# Fjoh_3417 (Hypothetical lipoprotein), Flavobacterium johnsoniae

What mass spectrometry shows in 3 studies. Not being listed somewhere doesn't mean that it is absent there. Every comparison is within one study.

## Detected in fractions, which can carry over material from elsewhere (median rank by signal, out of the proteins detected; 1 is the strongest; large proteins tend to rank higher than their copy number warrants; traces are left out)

- cultured cells, outer membrane	rank 28 of 1800 (1 study)
- cultured cells, culture medium	rank 240 of 1200 (1 study)
- cultured cells, membranes	rank 320 of 1600 (1 study)